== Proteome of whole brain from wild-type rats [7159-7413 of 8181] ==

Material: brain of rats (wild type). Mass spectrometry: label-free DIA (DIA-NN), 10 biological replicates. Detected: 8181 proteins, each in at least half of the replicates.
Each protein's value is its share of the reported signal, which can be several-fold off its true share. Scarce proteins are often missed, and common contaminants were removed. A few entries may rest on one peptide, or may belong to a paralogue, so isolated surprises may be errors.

rank	gene_name	name	amount (ppm)	seen_in
7159	Ces1d	Carboxylesterase 1D	2.5	8/10
7160	Mrpl20		2.5	10/10
7161	Xpo6	Exportin-6	2.5	10/10
7162	Fgd6	FYVE, RhoGEF and PH domain containing 6	2.5	5/10
7163	Pigu	GPI-anchor transamidase component PIGU	2.5	6/10
7164	Eed	Polycomb protein EED	2.5	10/10
7165	Fmn1	Formin 1	2.5	10/10
7166	Ankrd40	Ankyrin repeat domain 40	2.5	10/10
7167	Dusp10	Dual specificity protein phosphatase 10	2.5	9/10
7168	Arhgef25	Rho guanine nucleotide exchange factor 25	2.5	10/10
7169	Uaca	Uveal autoantigen with coiled-coil domains and ankyrin repeats	2.5	10/10
7170	Abcg4	ATP-binding cassette subfamily G member 4	2.5	10/10
7171	Larp4	La ribonucleoprotein 4	2.5	10/10
7172	Bfar	Bifunctional apoptosis regulator	2.5	10/10
7173	Necab3	E2F transcription factor 1	2.5	9/10
7174	Eml5	Echinoderm microtubule-associated protein-like 5	2.5	10/10
7175	Samd8	Sphingomyelin synthase-related protein 1	2.5	10/10
7176	Adprm	Manganese-dependent ADP-ribose/CDP-alcohol diphosphatase	2.5	10/10
7177	Nek4	non-specific serine/threonine protein kinase	2.5	10/10
7178	Mapk11	mitogen-activated protein kinase	2.5	10/10
7179	P20767	Ig lambda-2 chain C region	2.5	6/10
7180	Rpf2	Ribosome production factor 2 homolog	2.5	10/10
7181	Vkorc1	Vitamin K epoxide reductase complex subunit 1	2.5	9/10
7182	Rtf2	Replication termination factor 2	2.5	10/10
7183	Ica1l	Islet cell autoantigen 1-like protein	2.5	10/10
7184	Man2a1	Alpha-mannosidase 2	2.5	10/10
7185	Arnt2	Aryl hydrocarbon receptor nuclear translocator 2	2.5	10/10
7186	Rfc2	Replication factor C subunit 2	2.5	10/10
7187	Adra1a	Alpha-1A adrenergic receptor	2.5	10/10
7188	Fhip2b	FHF complex subunit HOOK interacting protein 2B	2.5	10/10
7189	Kbtbd4	Kelch repeat and BTB domain containing 4	2.5	10/10
7190	Cox11		2.4	10/10
7191	Clmp	CXADR-like membrane protein	2.4	10/10
7192	Nes	Nestin	2.4	10/10
7193	Spata13	Spermatogenesis associated 13	2.4	10/10
7194	Prmt2	Protein arginine methyltransferase 2	2.4	10/10
7195	Ints15	Integrator complex subunit 15	2.4	9/10
7196	Mpv17l		2.4	10/10
7197	Sp4		2.4	10/10
7198	Usp53	ubiquitinyl hydrolase 1	2.4	10/10
7199	Zbtb11	Zinc finger and BTB domain-containing protein 11	2.4	10/10
7200	Ppp1r14c	Protein phosphatase 1 regulatory subunit 14C	2.4	6/10
7201	Arg2	Arginase-2, mitochondrial	2.4	10/10
7202	Thap4	Peroxynitrite isomerase THAP4	2.4	10/10
7203	Ccdc174	Coiled-coil domain-containing protein 174	2.4	10/10
7204	Tgfbi	Transforming growth factor-beta-induced protein ig-h3	2.4	10/10
7205	Slc2a6	Solute carrier family 2 member 6	2.4	10/10
7206	Tm9sf1	Transmembrane 9 superfamily member 1	2.4	10/10
7207	Mphosph6	LOC686999 protein	2.4	10/10
7208	Rbm33	RNA-binding protein 33	2.4	10/10
7209	Pold1	DNA polymerase delta catalytic subunit	2.4	10/10
7210	Trim35	E3 ubiquitin-protein ligase TRIM35	2.4	10/10
7211	Riox1	Ribosomal oxygenase 1	2.4	10/10
7212	Cby1	Protein chibby homolog 1	2.4	10/10
7213	Pbx1_predicted		2.4	9/10
7214	Zfp82	Zinc finger protein 82	2.4	8/10
7215	Zmym4	Zinc finger MYM-type containing 4	2.4	10/10
7216	Nadk		2.4	9/10
7217	Myo10	Unconventional myosin-X	2.4	10/10
7218	Lsm11		2.4	10/10
7219	Trit1	tRNA dimethylallyltransferase	2.4	10/10
7220	Faim2	Protein lifeguard 2	2.4	9/10
7221	Scaf1	Splicing factor, arginine/serine-rich 19	2.4	10/10
7222	Znf385d	Zinc finger protein 385D	2.4	10/10
7223	Rpusd1		2.4	10/10
7224	Pigx	GPI alpha-1,4-mannosyltransferase I, stabilizing subunit	2.4	8/10
7225	Doc2b	Double C2-like domain-containing protein beta	2.4	6/10
7226	Sidt2	SID1 transmembrane family member 2	2.4	10/10
7227	Garre1	Granule associated Rac and RHOG effector 1	2.4	10/10
7228	Lypd1	Ly6/PLAUR domain-containing protein 1	2.4	10/10
7229	Parm1	Prostate androgen-regulated mucin-like protein 1 homolog	2.4	8/10
7230	Inpp5e	Phosphatidylinositol polyphosphate 5-phosphatase type IV	2.4	10/10
7231	Rims4	Regulating synaptic membrane exocytosis protein 4	2.4	10/10
7232	Atg14	Beclin 1-associated autophagy-related key regulator	2.4	10/10
7233	Adam9	ADAM metallopeptidase domain 9	2.4	10/10
7234	Srcap	Snf2-related CREBBP activator protein	2.4	10/10
7235	Pes1	Pescadillo homolog	2.4	10/10
7236	Rxrb	Retinoic acid receptor RXR-beta	2.4	10/10
7237	Sytl5	Synaptotagmin-like protein 5	2.4	10/10
7238	Hipk3	Homeodomain-interacting protein kinase 3	2.4	8/10
7239	Snx24	Sorting nexin-24	2.4	10/10
7240	Tfdp1	Transcription factor	2.4	10/10
7241	Mgat5	Alpha-1,6-mannosylglycoprotein 6-beta-N-acetylglucosaminyltransferase A	2.4	10/10
7242	Ces1c	Carboxylesterase 1C	2.4	10/10
7243	Ift27	Intraflagellar transport 27	2.4	9/10
7244	Cox16	Cytochrome c oxidase assembly protein COX16 homolog, mitochondrial	2.4	9/10
7245	Slc4a5	Electrogenic sodium bicarbonate cotransporter 4	2.4	10/10
7246	Tti1	TELO2-interacting protein 1 homolog	2.4	8/10
7247	Q66H24	Uncharacterized protein C9orf40 homolog	2.3	10/10
7248	Limd1	LIM domain-containing protein 1	2.3	10/10
7249	Sumf1	Formylglycine-generating enzyme	2.3	10/10
7250	Maneal	Mannosidase, endo-alpha-like	2.3	10/10
7251	Ctnna3	Catenin alpha 3	2.3	9/10
7252	Sptlc1	Serine palmitoyltransferase 1	2.3	10/10
7253	Dnajc12	DnaJ homolog subfamily C member 12	2.3	10/10
7254	Mef2a	Myocyte-specific enhancer factor 2A	2.3	10/10
7255	Epha6	Ephrin type-A receptor 6	2.3	10/10
7256	Plin3		2.3	9/10
7257	Arhgap31	Rho GTPase activating protein 31	2.3	10/10
7258	Wapl	Wings apart-like protein homolog	2.3	10/10
7259	Col25a1	Collagen type XXV alpha 1 chain	2.3	10/10
7260	Hcls1	Hematopoietic lineage cell-specific protein	2.3	10/10
7261	Cant1	Soluble calcium-activated nucleotidase 1	2.3	10/10
7262	Cry2	Cryptochrome-2	2.3	10/10
7263	Fip1l1	Pre-mRNA 3'-end-processing factor FIP1	2.3	10/10
7264	Ecd	Ecdysoneless cell cycle regulator	2.3	10/10
7265	Thada	tRNA (32-2'-O)-methyltransferase regulator THADA	2.3	10/10
7266	Yaf2	YY1 associated factor 2	2.3	10/10
7267	Nat8f1		2.3	10/10
7268	Ece2	endothelin-converting enzyme 1	2.3	10/10
7269	Lsp1	Lymphocyte specific 1, isoform CRA_a	2.3	10/10
7270	Sytl2	Synaptotagmin-like protein 2	2.3	10/10
7271	Ints14	Integrator complex subunit 14	2.3	10/10
7272	Zeb1	Zinc finger E-box-binding homeobox 1	2.3	6/10
7273	Prpf18	Pre-mRNA-splicing factor 18	2.3	10/10
7274	Etnppl	Ethanolamine-phosphate phospho-lyase	2.3	10/10
7275	Exosc9	Exosome complex component RRP45	2.3	10/10
7276	Slit3	Slit homolog 3 protein	2.3	9/10
7277	Gpat4	1-acylglycerol-3-phosphate O-acyltransferase 6 (Lysophosphatidic acid acyltransferase, zeta)	2.3	9/10
7278	Ptgs1	Prostaglandin G/H synthase 1	2.3	10/10
7279	Wdr19	WD repeat-containing protein 19	2.3	10/10
7280	Slc19a1	Reduced folate transporter	2.3	10/10
7281	Acvr1	Activin receptor type-1	2.3	8/10
7282	Rab37	small monomeric GTPase	2.3	10/10
7283	Cebpzos	CEBPZ opposite strand	2.3	10/10
7284	Ptpro		2.3	10/10
7285	Neurod2	Neurogenic differentiation factor 2	2.3	10/10
7286	Arg1	Arginase-1	2.3	10/10
7287	Camta2	Calmodulin-binding transcription activator 2	2.3	10/10
7288	Alas1	5-aminolevulinate synthase, non-specific, mitochondrial	2.3	10/10
7289	Lig4	DNA ligase	2.2	10/10
7290	Nek3	Serine/threonine-protein kinase Nek3	2.2	9/10
7291	Alox15	Polyunsaturated fatty acid lipoxygenase ALOX15	2.2	10/10
7292	Rbp4	Retinol-binding protein 4	2.2	10/10
7293	Med23	Mediator of RNA polymerase II transcription subunit 23	2.2	10/10
7294	Casd1	N-acetylneuraminate (7)9-O-acetyltransferase	2.2	10/10
7295	Clstn2	Calsyntenin-2	2.2	10/10
7296	Ints11	Integrator complex subunit 11	2.2	10/10
7297	Zfp532	Zinc finger protein 532	2.2	10/10
7298	Kcnmb4	Calcium-activated potassium channel subunit beta-4	2.2	10/10
7299	Kat5	Histone acetyltransferase KAT5	2.2	10/10
7300	Icam2	Intercellular adhesion molecule 2	2.2	10/10
7301	Psen2	Presenilin-2	2.2	10/10
7302	Slc18a3	Vesicular acetylcholine transporter	2.2	10/10
7303	Zc3h13	Zinc finger CCCH type containing 13	2.2	10/10
7304	Polr2k		2.2	8/10
7305	Prr18		2.2	10/10
7306	Spag1	Sperm-associated antigen 1	2.2	10/10
7307	Cfap298	Cilia- and flagella-associated protein 298	2.2	10/10
7308	Trim25	E3 ubiquitin/ISG15 ligase TRIM25	2.2	9/10
7309	Erf	Ets2 repressor factor	2.2	10/10
7310	Ddx47	Probable ATP-dependent RNA helicase DDX47	2.2	10/10
7311	Rps28-ps4	Small ribosomal subunit protein eS28	2.2	9/10
7312	Map3k9	Mitogen-activated protein kinase kinase kinase	2.2	10/10
7313	Cdh5	Cadherin-5	2.2	10/10
7314	M0R816		2.2	10/10
7315	Taf5	Transcription initiation factor TFIID subunit 5	2.2	10/10
7316	Hltf	Helicase-like transcription factor	2.2	10/10
7317	Plekhg1	Pleckstrin homology and RhoGEF domain containing G1	2.2	10/10
7318	Bms1		2.2	9/10
7319	Neurl4	Neuralized-like protein 4	2.2	10/10
7320	Tmem115	Transmembrane protein 115	2.2	10/10
7321	Fbxo9	F-box only protein 9	2.2	9/10
7322	Tor3a	Torsin-3A	2.2	10/10
7323	Ap4b1	AP complex subunit beta	2.2	10/10
7324	Kctd7	BTB/POZ domain-containing protein KCTD7	2.2	10/10
7325	Alg3	Dol-P-Man:Man(5)GlcNAc(2)-PP-Dol alpha-1,3-mannosyltransferase	2.2	10/10
7326	Wdr43	WD repeat-containing protein 43	2.2	10/10
7327	Rnf130	E3 ubiquitin-protein ligase RNF130	2.2	10/10
7328	Lrrc61	Leucine-rich repeat-containing protein 61	2.2	10/10
7329	C1qc	Complement C1q subcomponent subunit C	2.2	10/10
7330	Zmat3	Zinc finger matrin-type protein 3	2.2	10/10
7331	Nsd2	Nuclear receptor binding SET domain protein 2	2.2	10/10
7332	Glipr2	GLI pathogenesis-related 2	2.2	10/10
7333	Tmem87b	Transmembrane protein 87B	2.2	10/10
7334	Gse1	Gse1 coiled-coil protein	2.2	10/10
7335	Zfp37	Zinc finger protein 37	2.2	10/10
7336	Ankrd16	Ankyrin repeat domain-containing protein 16	2.2	10/10
7337	Zfyve27	Protrudin	2.2	10/10
7338	Med22	Mediator of RNA polymerase II transcription subunit 22	2.2	9/10
7339	Afap1l2	Actin filament-associated protein 1-like 2	2.2	10/10
7340	Col15a1	Collagen type XV alpha 1 chain	2.2	10/10
7341	Elof1	Transcription elongation factor 1 homolog	2.2	8/10
7342	Gsn	Gelsolin	2.2	10/10
7343	Hycc1	Hyccin PI4KA lipid kinase complex subunit 1	2.1	10/10
7344	Serpina3n	Serine protease inhibitor A3N	2.1	9/10
7345	Sall2	Spalt-like transcription factor 2	2.1	10/10
7346	Crybg3	Crystallin beta-gamma domain containing 3	2.1	10/10
7347	Cradd		2.1	10/10
7348	Nfat5	Nuclear factor of activated T-cells 5	2.1	10/10
7349	Abcd1	ATP-binding cassette sub-family D member 1	2.1	10/10
7350	Nt5c	5', 3'-nucleotidase, cytosolic	2.1	9/10
7351	Ints6		2.1	10/10
7352	Pomc	Pro-opiomelanocortin	2.1	10/10
7353	Neu3	Sialidase-3	2.1	10/10
7354	Rab32		2.1	10/10
7355	Ptgis	Prostacyclin synthase	2.1	10/10
7356	Snx21		2.1	10/10
7357	Trarg1	Trafficking regulator of GLUT4 1	2.1	10/10
7358	Tesk1	Dual specificity testis-specific protein kinase 1	2.1	10/10
7359	Mrps21	Mitochondrial ribosomal protein S21	2.1	10/10
7360	Prpf40b	Pre-mRNA-processing factor 40 homolog B	2.1	10/10
7361	Pdcd2	Programmed cell death protein 2	2.1	10/10
7362	Saal1	Protein SAAL1	2.1	10/10
7363	Tspyl5	Testis-specific Y-encoded-like protein 5	2.1	10/10
7364	Rbfox1	RNA binding protein fox-1 homolog 1	2.1	9/10
7365	Micu2	Calcium uptake protein 2, mitochondrial	2.1	9/10
7366	Cetn3	Centrin-3	2.1	9/10
7367	Triobp	TRIO and F-actin binding protein	2.1	10/10
7368	Nbeal1	Neurobeachin-like 1	2.1	9/10
7369	Cep104	Centrosomal protein of 104 kDa	2.1	10/10
7370	Man1b1	Endoplasmic reticulum mannosyl-oligosaccharide 1,2-alpha-mannosidase	2.1	10/10
7371	Mical1	[F-actin]-monooxygenase MICAL1	2.1	10/10
7372	Ecel1	Endothelin-converting enzyme-like 1	2.1	10/10
7373	Gc	Vitamin D-binding protein	2.1	10/10
7374	Spire2	Spire-type actin nucleation factor 2	2.1	10/10
7375	Agbl4		2.1	10/10
7376	Ubxn2a	UBX domain-containing protein 2A	2.1	9/10
7377	Chadl	Chondroadherin-like protein	2.1	9/10
7378	Morc3	MORC family CW-type zinc finger 3	2.1	10/10
7379	Wdr24	GATOR2 complex protein WDR24	2.1	10/10
7380	Vwa5b2	von Willebrand factor A domain containing 5B2	2.1	10/10
7381	Lcat	Phosphatidylcholine-sterol acyltransferase	2.1	10/10
7382	Ctc1	CST complex subunit CTC1	2.1	10/10
7383	Sema4g	Semaphorin-4G	2.1	10/10
7384	Ndc1	Nucleoporin NDC1	2.1	10/10
7385	Tmem59	Transmembrane protein 59	2.1	10/10
7386	Heatr3	HEAT repeat-containing protein 3	2.1	10/10
7387	Eola2	Endothelium and lymphocyte associated ASCH domain 2	2.1	10/10
7388	Nrsn1	Neurensin 1	2.1	10/10
7389	2510039O18Rikl	RIKEN cDNA 2510039O18 gene like	2.1	9/10
7390	Mef2d	Myocyte-specific enhancer factor 2D	2.1	10/10
7391	Man1c1	alpha-1,2-Mannosidase	2.1	10/10
7392	Atg4c	Cysteine protease	2.1	10/10
7393	Alkbh3	Alpha-ketoglutarate-dependent dioxygenase alkB homolog 3	2.1	10/10
7394	Eya4	Eyes absent homolog	2.1	10/10
7395	Ralgps2	Ral GEF with PH domain and SH3 binding motif 2	2.1	10/10
7396	Sesn1	Sestrin 1	2	10/10
7397	Fndc10	Fibronectin type III domain-containing protein 10	2	10/10
7398	Snupn	Snurportin-1	2	10/10
7399	Zfp330	Zinc finger protein 330	2	10/10
7400	Mx2	Interferon-induced GTP-binding protein Mx2	2	10/10
7401	A0A096MJR6		2	10/10
7402	Ccdc181	Coiled-coil domain-containing protein 181	2	10/10
7403	Ten1	TEN1 subunit of CST complex	2	9/10
7404	Zfyve21	Zinc finger FYVE domain-containing protein 21	2	10/10
7405	Rbfox2	RNA binding protein fox-1 homolog 2	2	7/10
7406	Otof	Otoferlin	2	10/10
7407	Gon4l	GON-4-like protein	2	10/10
7408	Elapor1	Endosome-lysosome associated apoptosis and autophagy regulator 1	2	10/10
7409	C13h2orf76	Similar to chromosome 2 open reading frame 76	2	10/10
7410	Pnpla7	Patatin-like phospholipase domain-containing protein 7	2	10/10
7411	Xkr6	XK-related protein 6	2	7/10
7412	Gps2	G protein pathway suppressor 2	2	10/10
7413	Dnajc18	DnaJ heat shock protein family (Hsp40) member C18	2	10/10